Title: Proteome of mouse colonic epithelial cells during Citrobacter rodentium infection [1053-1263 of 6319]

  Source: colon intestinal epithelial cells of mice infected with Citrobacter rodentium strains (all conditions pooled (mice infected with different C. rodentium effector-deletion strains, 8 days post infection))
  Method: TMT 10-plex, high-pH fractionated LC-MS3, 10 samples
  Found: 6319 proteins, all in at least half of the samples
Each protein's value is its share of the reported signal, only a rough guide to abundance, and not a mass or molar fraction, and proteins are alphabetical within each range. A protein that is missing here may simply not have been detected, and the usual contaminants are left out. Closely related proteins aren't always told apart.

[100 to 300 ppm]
  Abce1
  Ablim1
  Acaca
  Add1
  Add3
  Adgrg7
  Afg1l
  Agk
  Ahcy
  Api5
  Apmap
  Apoa1
  Arglu1
  Arpc1b
  Atp6v1b2
  Atp6v1c1
  Banf1
  Bcl2l13
  Bspry
  C1galt1
  Ca4
  Ces2c
  Chp1
  Cisd1
  Cldn3
  Clic1
  Clta
  Cnot1
  Copg2
  Creld2
  Cse1l
  Cyb5a
  Dag1
  Dennd4c
  Dhrs7b
  Dnajc1
  Dnm2
  Dnpep
  eae from Citrobacter rodentium
  Ebna1bp2
  Edc4
  Efhd2
  Egfr
  Ehmt1
  Eif3h
  Eif3l
  Eif4a1
  Eif4g2
  Eif5a
  Epb41l2
  Ephb2
  Ephx1
  Erh
  F11r
  Fam136a
  Fars2
  Fip1l1
  Fkbp4
  Fn1
  Fut2
  G6pdx
  Gak
  Galnt1
  Gatad2a
  Gcnt3
  Gdi2
  Ggh
  Golga3
  Gstk1
  Gvin1
  H2-D1
  Hba
  Hdgf
  Hgs
  Hibadh
  Hid1
  Hm13
  Hmgb2
  Hnrnpdl
  Hspa4l
  Huwe1
  Iars1
  Ints1
  Ist1
  Itm2b
  Kdm1a
  Klc4
  Lars1
  Llgl2
  Lrrfip1
  Ly75
  M6pr
  Magi3
  Magoh
  Magt1
  Map7
  Mapk13
  Mavs
  Micu1
  Mix23
  Mov10
  Mrpl1
  Mrpl15
  Mrpl39
  Mrps35
  Mrps9
  Mtch2
  Mtx1
  Nckap1
  Ndrg1
  Ndufa2
  Ndufs7
  Ndufs8
  Nectin2
  Nln
  Nlrp6
  Nsfl1c
  Nup107
  Nup160
  Nup54
  Ociad2
  Pbxip1
  Pcna
  Pcnt
  Pdlim5
  Pex14
  Pgm2
  Pik3c2a
  Plcb3
  Plin3
  Pmpcb
  Pnpla6
  Psma6
  Psmc3
  Psmd11
  Ptgfrn
  Ptprk
  Pum3
  Pura
  Pxn
  Rab35
  Rbm22
  Rbm28
  Rbm47
  Rdh11
  Rep15
  Rhog
  Rock2
  Rpl14
  Rpl15
  Rpl35a
  Rps15a
  Rps23
  Rps24
  Rreb1
  Rrp12
  Scfd2
  Scrib
  Serpinb5
  Sfn
  Sfxn1
  Shroom3
  Slc25a10
  Slc26a2
  Slc33a1
  Slc44a1
  Smarcc1
  Smc4
  Snrpa
  Snw1
  Sort1
  Specc1l
  Spint1
  Spr
  Sptlc1
  Srsf5
  Srsf6
  Srsf7
  St3gal6
  Strap
  Strn
  Sun1
  Supt6h
  Supv3l1
  Surf6
  Sympk
  Tbl2
  Tbl3
  Tjp3
  Tmcc3
  Tmed4
  Tmem109
  Tmem43
  Tmem87a
  Tpm3
  Trim25
  Trp53i11
  Trrap
  Txn2
  Ubr5
  Vps13a
  Vrk1
  Vwa5a
  Wars1
  Xab2
  Ybx1
  Ylpm1
  Zc3hav1
  Zg16
  Zw10
  Zzef1